# Proteome of human vertebral bone with its marrow, from autopsy (1 to 317 of 5715)

Vertebral bone was collected at autopsy and processed whole, so each sample contains bone together with the red marrow of the spine. Vertebrae are a main site of blood cell production in adults.

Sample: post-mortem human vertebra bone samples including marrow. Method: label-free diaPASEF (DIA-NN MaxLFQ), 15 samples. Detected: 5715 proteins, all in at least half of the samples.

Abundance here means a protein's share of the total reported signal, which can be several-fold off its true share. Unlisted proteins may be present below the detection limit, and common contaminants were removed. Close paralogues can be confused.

Symbol	Protein id	Name	Amount (%)
ALB	P02768	Albumin	1.6
S100A8	P05109	Protein S100-A8	1.4
MPO	P05164	Myeloperoxidase	1.3
S100A9	P06702	Protein S100-A9	1.2
H4C1	P62805	Histone H4	1.2
H2BK1/H2BC5/H2BC1	A0A2R8Y619	Histone H2B type 2-K1	1
DEFA1/DEFA3	P59665	Neutrophil defensin 1	0.9
CTSG	P08311	Cathepsin G	0.89
LTF	P02788	Lactotransferrin	0.88
ACTB/ACTG1	P60709	Actin, cytoplasmic 1	0.88
HBD	P02042	Hemoglobin subunit delta	0.75
H1-4/H1-3/H1-2	P10412	Histone H1.4	0.74
CA1	P00915	Carbonic anhydrase 1	0.73
LYZ	P61626	Lysozyme C	0.69
CAT	P04040	Catalase	0.65
H2AC21	Q8IUE6	Histone H2A type 2-B	0.63
ELANE	P08246	Neutrophil elastase	0.61
CAMP	P49913	Cathelicidin antimicrobial peptide	0.59
PRDX2	P32119	Peroxiredoxin-2	0.56
IGHA1	P01876	Immunoglobulin heavy constant alpha 1	0.56
TUBA1A	Q71U36	Tubulin alpha-1A chain	0.53
VIM	P08670	Vimentin	0.52
UBA52	P62987	Ubiquitin-ribosomal protein eL40 fusion protein	0.49
PKM	P14618	Pyruvate kinase PKM	0.49
TKT	P29401	Transketolase	0.48
S100A6	P06703	Protein S100-A6	0.48
SERPINA1	P01009	Alpha-1-antitrypsin	0.47
ENO1	P06733	Alpha-enolase	0.45
H1-5	P16401	Histone H1.5	0.45
PRTN3	P24158	Myeloblastin	0.44
GAPDH	P04406	Glyceraldehyde-3-phosphate dehydrogenase	0.44
EPX	P11678	Eosinophil peroxidase	0.43
HBA1	P69905	Hemoglobin subunit alpha	0.43
SERPINB1	P30740	Leukocyte elastase inhibitor	0.4
HBB	P68871	Hemoglobin subunit beta	0.4
H2BC5	P58876	Histone H2B type 1-D	0.39
H3-3A	P84243	Histone H3.3	0.39
TPM3	P06753	Tropomyosin alpha-3 chain	0.37
FTL	P02792	Ferritin light chain	0.37
HSP90B1	P14625	Endoplasmin	0.37
ANXA1	P04083	Annexin A1	0.37
HSPA8	P11142	Heat shock cognate 71 kDa protein	0.36
FGB	P02675	Fibrinogen beta chain	0.35
SLC4A1	P02730	Band 3 anion transport protein	0.34
FABP4	P15090	Fatty acid-binding protein, adipocyte	0.33
NPM1	P06748	Nucleophosmin	0.32
PDIA3	P30101	Protein disulfide-isomerase A3	0.31
LDHA	P00338	L-lactate dehydrogenase A chain	0.3
P4HB	P07237	Protein disulfide-isomerase	0.3
TPI1	P60174	Triosephosphate isomerase	0.3
CORO1A	P31146	Coronin-1A	0.3
PFN1	P07737	Profilin-1	0.29
PRDX6	P30041	Peroxiredoxin-6	0.29
HP	P00738	Haptoglobin	0.29
LDHB	P07195	L-lactate dehydrogenase B chain	0.29
CALR	P27797	Calreticulin	0.28
LCP1	P13796	Plastin-2	0.28
PPIB	P23284	Peptidyl-prolyl cis-trans isomerase B	0.28
SERPINA3	P01011	Alpha-1-antichymotrypsin	0.28
GCA	P28676	Grancalcin	0.27
PPIA	P62937	Peptidyl-prolyl cis-trans isomerase A	0.27
TF	P02787	Serotransferrin	0.26
HSPA5	P11021	Endoplasmic reticulum chaperone BiP	0.26
MYH9	P35579	Myosin-9	0.25
ANXA5	P08758	Annexin A5	0.24
EEF1A1P5	Q5VTE0	Putative elongation factor 1-alpha-like 3	0.24
FTH1	P02794	Ferritin heavy chain	0.23
MSN	P26038	Moesin	0.23
GSN	P06396	Gelsolin	0.23
ATP5F1B	P06576	ATP synthase F(1) complex subunit beta, mitochondrial	0.23
STOM	P27105	Stomatin	0.22
S100A4	P26447	Protein S100-A4	0.22
IGHG1	P01857	Immunoglobulin heavy constant gamma 1	0.22
PRDX3	P30048	Thioredoxin-dependent peroxide reductase, mitochondrial	0.22
EEF1A2	Q05639	Elongation factor 1-alpha 2	0.21
HNRNPA2B1	P22626	Heterogeneous nuclear ribonucleoproteins A2/B1	0.21
S100A12	P80511	Protein S100-A12	0.2
SMCHD1	A6NHR9	Structural maintenance of chromosomes flexible hinge domain-containing protein 1	0.2
RNASE3	P12724	Eosinophil cationic protein	0.2
CLC	Q05315	Galectin-10	0.2
GPI	P06744	Glucose-6-phosphate isomerase	0.2
PPBP	P02775	Platelet basic protein	0.19
APOA1	P02647	Apolipoprotein A-I	0.19
ATP5F1A	P25705	ATP synthase F(1) complex subunit alpha, mitochondrial	0.19
HSPE1	P61604	10 kDa heat shock protein, mitochondrial	0.19
HSPA6/HSPA7	P17066	Heat shock 70 kDa protein 6	0.19
PGD	P52209	6-phosphogluconate dehydrogenase, decarboxylating	0.19
ANXA3	P12429	Annexin A3	0.19
CFL1	P23528	Cofilin-1	0.19
HSPA1A/HSPA1B	P0DMV8	Heat shock 70 kDa protein 1A	0.19
ARHGDIB	P52566	Rho GDP-dissociation inhibitor 2	0.18
TXN	P10599	Thioredoxin	0.18
NCL	P19338	Nucleolin	0.18
ACTBL2	Q562R1	Beta-actin-like protein 2	0.18
TUBB	P07437	Tubulin beta chain	0.18
LAMP2	P13473	Lysosome-associated membrane glycoprotein 2	0.18
YWHAZ	P63104	14-3-3 protein zeta/delta	0.17
ACTG2/ACTA1	P63267	Actin, gamma-enteric smooth muscle	0.17
IGHG2	P01859	Immunoglobulin heavy constant gamma 2	0.17
IGLC3	P0DOY3	Immunoglobulin lambda constant 3	0.17
TUBA4A	P68366	Tubulin alpha-4A chain	0.17
PRDX1	Q06830	Peroxiredoxin-1	0.17
MYL6	P60660	Myosin light polypeptide 6	0.16
FLNA	P21333	Filamin-A	0.16
HMGB1	P09429	High mobility group protein B1	0.16
H2AC4/H2AC20/H2AC18/…	P04908	Histone H2A type 1-B/E	0.16
FABP5	Q01469	Fatty acid-binding protein 5	0.16
HSP90AB1	P08238	Heat shock protein HSP 90-beta	0.16
VCP	P55072	Transitional endoplasmic reticulum ATPase	0.16
HSP90AA1	P07900	Heat shock protein HSP 90-alpha	0.16
EEF1G	P26641	Elongation factor 1-gamma	0.16
CA2	P00918	Carbonic anhydrase 2	0.16
RAC2/RAC1	P15153	Ras-related C3 botulinum toxin substrate 2	0.16
CANX	P27824	Calnexin	0.16
ORM1	P02763	Alpha-1-acid glycoprotein 1	0.16
H1-0	P07305	Histone H1.0	0.15
FNIP2	Q9P278	Folliculin-interacting protein 2	0.15
CLIC1	O00299	Chloride intracellular channel protein 1	0.15
SOD1	P00441	Superoxide dismutase [Cu-Zn]	0.15
LGALS1	P09382	Galectin-1	0.15
HMGB2	P26583	High mobility group protein B2	0.15
ANXA6	P08133	Annexin A6	0.14
AHSP	Q9NZD4	Alpha-hemoglobin-stabilizing protein	0.14
RETN	Q9HD89	Resistin	0.14
HPX	P02790	Hemopexin	0.14
H3-7	Q5TEC6	Histone H3-7	0.14
S100P	P25815	Protein S100-P	0.13
CTSD	P07339	Cathepsin D	0.13
HNRNPK	P61978	Heterogeneous nuclear ribonucleoprotein K	0.13
H2AZ1/H2AZ2	P0C0S5	Histone H2A.Z	0.13
PGK1	P00558	Phosphoglycerate kinase 1	0.13
PRG2	P13727	Bone marrow proteoglycan	0.13
ALDOA	P04075	Fructose-bisphosphate aldolase A	0.13
ACTN1	P12814	Alpha-actinin-1	0.13
A2M	P01023	Alpha-2-macroglobulin	0.13
RPSA	P08865	Small ribosomal subunit protein uS2	0.13
HSPD1	P10809	60 kDa heat shock protein, mitochondrial	0.12
TNNC2	P02585	Troponin C, skeletal muscle	0.12
MNDA	P41218	Myeloid cell nuclear differentiation antigen	0.12
ACTN4	O43707	Alpha-actinin-4	0.12
TCEAL9	Q9UHQ7	Transcription elongation factor A protein-like 9	0.12
EEF2	P13639	Elongation factor 2	0.12
GANAB	Q14697	Neutral alpha-glucosidase AB	0.12
PRDX5	P30044	Peroxiredoxin-5, mitochondrial	0.12
RAP1B/RAP1A	P61224	Ras-related protein Rap-1b	0.12
TTN	Q8WZ42	Titin	0.12
HNRNPU	Q00839	Heterogeneous nuclear ribonucleoprotein U	0.12
RPL10A	P62906	Large ribosomal subunit protein uL1	0.12
FN1	P02751	Fibronectin	0.12
FGA	P02671	Fibrinogen alpha chain	0.12
MYCLP1	P12525	Putative myc-like protein MYCLP1	0.12
TLN1	Q9Y490	Talin-1	0.12
RNASE2	P10153	Non-secretory ribonuclease	0.11
MYL9	P24844	Myosin regulatory light polypeptide 9	0.11
RPS25	P62851	Small ribosomal subunit protein eS25	0.11
TALDO1	P37837	Transaldolase	0.11
PSAP	P07602	Prosaposin	0.11
FGG	P02679	Fibrinogen gamma chain	0.11
YWHAB	P31946	14-3-3 protein beta/alpha	0.11
PDIA6	Q15084	Protein disulfide-isomerase A6	0.11
EIF5A	P63241	Eukaryotic translation initiation factor 5A-1	0.11
SSR1	P43307	Translocon-associated protein subunit alpha	0.11
MX1	P20591	Interferon-induced GTP-binding protein Mx1	0.11
HNRNPA1	P09651	Heterogeneous nuclear ribonucleoprotein A1	0.11
CEACAM6	P40199	Cell adhesion molecule CEACAM6	0.1
HNRNPC	P07910	Heterogeneous nuclear ribonucleoproteins C1/C2	0.1
FNDC3A	Q9Y2H6	Fibronectin type-III domain-containing protein 3A	0.1
ANXA2	P07355	Annexin A2	0.1
BLVRB	P30043	Flavin reductase (NADPH)	0.1
RAN	P62826	GTP-binding nuclear protein Ran	0.1
POTEF/POTEI/POTEJ/…	A5A3E0	POTE ankyrin domain family member F	0.1
C3	P01024	Complement C3	0.1
ZNF324	O75467	Zinc finger protein 324A	0.099
TUBA3E/TUBA1A	Q6PEY2	Tubulin alpha-3E chain	0.097
LCN2	P80188	Neutrophil gelatinase-associated lipocalin	0.097
RPS18	P62269	Small ribosomal subunit protein uS13	0.096
YWHAE	P62258	14-3-3 protein epsilon	0.096
RPS13	P62277	Small ribosomal subunit protein uS15	0.095
JAK3	P52333	Tyrosine-protein kinase JAK3	0.094
RPN1	P04843	Dolichyl-diphosphooligosaccharide--protein glycosyltransferase subunit 1	0.093
RPS9	P46781	Small ribosomal subunit protein uS4	0.093
TPM4	P67936	Tropomyosin alpha-4 chain	0.093
PCBP1	Q15365	Poly(rC)-binding protein 1	0.093
RPS7	P62081	Small ribosomal subunit protein eS7	0.092
RPS19	P39019	Small ribosomal subunit protein eS19	0.092
RHOC/RHOA	P08134	Rho-related GTP-binding protein RhoC	0.092
PDIA4	P13667	Protein disulfide-isomerase A4	0.091
LMNA	P02545	Prelamin-A/C	0.091
TRAP1	Q12931	Heat shock protein 75 kDa, mitochondrial	0.09
IQGAP1	P46940	Ras GTPase-activating-like protein IQGAP1	0.09
DDT	P30046	D-dopachrome decarboxylase	0.09
RACK1	P63244	Small ribosomal subunit protein RACK1	0.09
MYL12B/MYL12A	O14950	Myosin regulatory light chain 12B	0.087
ITGB2	P05107	Integrin beta-2	0.086
BPI	P17213	Bactericidal permeability-increasing protein	0.086
THBS1	P07996	Thrombospondin-1	0.086
ANP32B	Q92688	Acidic leucine-rich nuclear phosphoprotein 32 family member B	0.085
TUBAL3/TUBA4A/TUBA8	A6NHL2	Tubulin alpha chain-like 3	0.084
ANXA4	P09525	Annexin A4	0.084
CAPZA1	P52907	F-actin-capping protein subunit alpha-1	0.084
RPS2	P15880	Small ribosomal subunit protein uS5	0.083
COX5A	P20674	Cytochrome c oxidase subunit 5A, mitochondrial	0.083
NSFL1C	Q9UNZ2	NSFL1 cofactor p47	0.082
SPTA1	P02549	Spectrin alpha chain, erythrocytic 1	0.081
H2BC17/H2BC20P/H2BC19P/…	P23527	Histone H2B type 1-O	0.08
MMP9	P14780	Matrix metalloproteinase-9	0.08
ACSL6	Q9UKU0	Long-chain-fatty-acid--CoA ligase 6	0.08
RPS4X	P62701	Small ribosomal subunit protein eS4, X isoform	0.08
HSPB1	P04792	Heat shock protein beta-1	0.08
CCT8	P50990	T-complex protein 1 subunit theta	0.08
ITGAM	P11215	Integrin alpha-M	0.08
CAP1	Q01518	Adenylyl cyclase-associated protein 1	0.079
RPS15A	P62244	Small ribosomal subunit protein uS8	0.078
SPTB	P11277	Spectrin beta chain, erythrocytic	0.078
LGALS3	P17931	Galectin-3	0.077
ARF3/ARF1	P61204	ADP-ribosylation factor 3	0.076
XIRP1	Q702N8	Xin actin-binding repeat-containing protein 1	0.076
ARPC2	O15144	Actin-related protein 2/3 complex subunit 2	0.074
AHCYL1	O43865	S-adenosylhomocysteine hydrolase-like protein 1	0.074
RPL4	P36578	Large ribosomal subunit protein uL4	0.073
CUL3	Q13618	Cullin-3	0.073
FBN1	P35555	Fibrillin-1	0.073
TXNDC5	Q8NBS9	Thioredoxin domain-containing protein 5	0.072
ALMS1	Q8TCU4	Centrosome-associated protein ALMS1	0.072
GC	P02774	Vitamin D-binding protein	0.072
CTSB	P07858	Cathepsin B	0.071
STXBP5	Q5T5C0	Syntaxin-binding protein 5	0.071
CPNE3	O75131	Copine-3	0.071
RPL35	P42766	Large ribosomal subunit protein uL29	0.071
PRKCSH	P14314	Glucosidase 2 subunit beta	0.07
ARPC3	O15145	Actin-related protein 2/3 complex subunit 3	0.07
ACP1	P24666	Low molecular weight phosphotyrosine protein phosphatase	0.07
PNP	P00491	Purine nucleoside phosphorylase	0.07
VCL	P18206	Vinculin	0.07
FLNC	Q14315	Filamin-C	0.07
CLTC	Q00610	Clathrin heavy chain 1	0.069
H1-10	Q92522	Histone H1.10	0.069
TPP1	O14773	Tripeptidyl-peptidase 1	0.069
IGKC	P01834	Immunoglobulin kappa constant	0.068
RPS8	P62241	Small ribosomal subunit protein eS8	0.068
HBG1/HBG2	P69891	Hemoglobin subunit gamma-1	0.068
COL1A1	P02452	Collagen alpha-1(I) chain	0.067
ANXA11	P50995	Annexin A11	0.067
COTL1	Q14019	Coactosin-like protein	0.066
WDR1	O75083	WD repeat-containing protein 1	0.066
GMFG	O60234	Glia maturation factor gamma	0.066
SELENBP1	Q13228	Methanethiol oxidase	0.066
RPL6	Q02878	Large ribosomal subunit protein eL6	0.066
IDH2	P48735	Isocitrate dehydrogenase [NADP], mitochondrial	0.066
MDH1	P40925	Malate dehydrogenase, cytoplasmic	0.065
PHB1	P35232	Prohibitin 1	0.065
UBE2N	P61088	Ubiquitin-conjugating enzyme E2 N	0.065
RPL12	P30050	Large ribosomal subunit protein uL11	0.065
ACTR3	P61158	Actin-related protein 3	0.065
PA2G4	Q9UQ80	Proliferation-associated protein 2G4	0.064
CCT2	P78371	T-complex protein 1 subunit beta	0.064
SERPINC1	P01008	Antithrombin-III	0.064
RPLP2	P05387	Large ribosomal subunit protein P2	0.064
HBM	Q6B0K9	Hemoglobin subunit mu	0.064
BST1	Q10588	ADP-ribosyl cyclase/cyclic ADP-ribose hydrolase 2	0.064
TAPT1	Q6NXT6	Transmembrane anterior posterior transformation protein 1 homolog	0.063
RAB11B	Q15907	Ras-related protein Rab-11B	0.063
UGP2	Q16851	UTP--glucose-1-phosphate uridylyltransferase	0.063
EEA1	Q15075	Early endosome antigen 1	0.063
MB	P02144	Myoglobin	0.063
UBE2V1/UBE2V2	Q13404	Ubiquitin-conjugating enzyme E2 variant 1	0.063
CALM1/CALM2/CALM3	P0DP23	Calmodulin-1	0.063
RPL15	P61313	Large ribosomal subunit protein eL15	0.063
RNH1	P13489	Ribonuclease inhibitor	0.062
LAP3	P28838	Cytosol aminopeptidase	0.062
RPS3	P23396	Small ribosomal subunit protein uS3	0.062
SET	Q01105	Protein SET	0.062
XRCC6	P12956	X-ray repair cross-complementing protein 6	0.062
PCNA	P12004	Proliferating cell nuclear antigen	0.062
GLRX	P35754	Glutaredoxin-1	0.061
HPRT1	P00492	Hypoxanthine-guanine phosphoribosyltransferase	0.061
G6PD	P11413	Glucose-6-phosphate 1-dehydrogenase	0.061
RAB35	Q15286	Ras-related protein Rab-35	0.061
DIAPH1	O60610	Protein diaphanous homolog 1	0.061
TFRC	P02786	Transferrin receptor protein 1	0.061
LMNB1	P20700	Lamin-B1	0.06
VAT1	Q99536	Synaptic vesicle membrane protein VAT-1 homolog	0.06
GSTO1	P78417	Glutathione S-transferase omega-1	0.06
RAB28	P51157	Ras-related protein Rab-28	0.06
APOD	P05090	Apolipoprotein D	0.06
PSMA4	P25789	Proteasome subunit alpha type-4	0.059
RPS3A	P61247	Small ribosomal subunit protein eS1	0.059
FCN1	O00602	Ficolin-1	0.059
MYH14	Q7Z406	Myosin-14	0.059
CAPZB	P47756	F-actin-capping protein subunit beta	0.058
IGHM	P01871	Immunoglobulin heavy constant mu	0.058
SH3BGRL	O75368	Adapter SH3BGRL	0.058
RPLP0	P05388	Large ribosomal subunit protein uL10	0.058
HSPA9	P38646	Stress-70 protein, mitochondrial	0.057
PRG3	Q9Y2Y8	Proteoglycan 3	0.057
GDI2	P50395	Rab GDP dissociation inhibitor beta	0.057
TBCK	Q8TEA7	TBC domain-containing protein kinase-like protein	0.057
CP	P00450	Ceruloplasmin	0.056
EPHX1	P07099	Epoxide hydrolase 1	0.056
MTHFD1	P11586	C-1-tetrahydrofolate synthase, cytoplasmic	0.055
DDX39A/DDX39B	O00148	ATP-dependent RNA helicase DDX39A	0.055
RPL7	P18124	Large ribosomal subunit protein uL30	0.055
CD36	P16671	Platelet glycoprotein 4	0.055
IGKV3D-11/IGKV3-11	A0A0A0MRZ8	Immunoglobulin kappa variable 3D-11	0.055
ACAT1	P24752	Acetyl-CoA acetyltransferase, mitochondrial	0.055
RPL8	P62917	Large ribosomal subunit protein uL2	0.054
AHCY	P23526	Adenosylhomocysteinase	0.054
ITGA2B	P08514	Integrin alpha-IIb	0.054
MRPL38	Q96DV4	Large ribosomal subunit protein mL38	0.054
SUB1	P53999	Activated RNA polymerase II transcriptional coactivator p15	0.054
RPL7A	P62424	Large ribosomal subunit protein eL8	0.054
RPS6	P62753	Small ribosomal subunit protein eS6	0.053
TPM1	P09493	Tropomyosin alpha-1 chain	0.053
CDC42	P60953	Cell division control protein 42 homolog	0.053
MACROH2A1	O75367	Core histone macro-H2A.1	0.053
SFPQ	P23246	Splicing factor, proline- and glutamine-rich	0.053
VTN	P04004	Vitronectin	0.053

Granulocyte proteins (S100A8/A9, myeloperoxidase, defensins, cathepsin G, lactotransferrin, lysozyme) and histones rank highest, reflecting marrow myelopoiesis. Blood proteins such as albumin and hemoglobins are also present, and FABP4 marks marrow adipocytes.